== GS1-5 (Glutamine synthetase root isozyme 5), Zea mays ==

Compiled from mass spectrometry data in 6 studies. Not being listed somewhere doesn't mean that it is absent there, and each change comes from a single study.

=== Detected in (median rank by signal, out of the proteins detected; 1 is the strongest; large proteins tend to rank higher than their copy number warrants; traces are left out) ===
root: #180 of 1600 (2 studies, 140 to 220)
callus: #360 of 1400 (1 study)
root (Zea mays with Herbaspirillum seropedicae): #330 of 1000 (1 study)

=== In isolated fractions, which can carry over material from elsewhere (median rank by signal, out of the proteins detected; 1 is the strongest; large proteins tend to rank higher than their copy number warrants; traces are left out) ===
root, soluble fraction: #80 of 1100 (1 study)

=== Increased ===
callus induced in culture from immature zygotic embryos of maize Tuxpeño VS-535 vs immature zygotic embryos of maize Tuxpeño VS-535 | callus induced from immature embryo (one month) vs immature embryo | quantified only in Callus from immature (n=3)
callus induced in culture from mature zygotic embryos of maize Tuxpeño VS-535 vs mature zygotic embryos of maize Tuxpeño VS-535 | callus induced from mature embryo (one month) vs mature embryo | quantified only in Callus from mature (n=3)
roots of greenhouse-grown maize plants inoculated with Andropogon virginicus soil rhizobiota | live vs autoclaved Andropogon inoculum, both under ambient moisture | 5.2-fold (n=3)
roots of maize seedlings (var. Dekalb 7815) grown in CaCl2 solution | Herbaspirillum seropedicae HRC54 inoculation vs uninoculated | 1.9-fold (n=3)